Title: BT_0678 (Cation efflux system protein czcC), Bacteroides thetaiotaomicron

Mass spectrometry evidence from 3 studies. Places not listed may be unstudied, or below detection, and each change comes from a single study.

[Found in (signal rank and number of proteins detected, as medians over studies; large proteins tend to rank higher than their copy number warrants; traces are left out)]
cultured cells  #890 of 2000 (3 studies, 620 to 1400)
cultured cells (Bacteroides thetaiotaomicron with Agathobacter rectalis)  #1300 of 2000 (1 study)

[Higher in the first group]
Bacteroides thetaiotaomicron VPI-5482 cultures in minimal medium; mucin vs glucose as sole carbon source: 2.1x (n=3)

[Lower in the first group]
whole cells of Bacteroides thetaiotaomicron VPI-5482; rokA (glucokinase) deletion vs wild type: 3.4x (n=5)
whole cells of Bacteroides thetaiotaomicron VPI-5482; rokA deletion in ppGpp0 background vs ppGpp0 alone: 5.3x (n=6)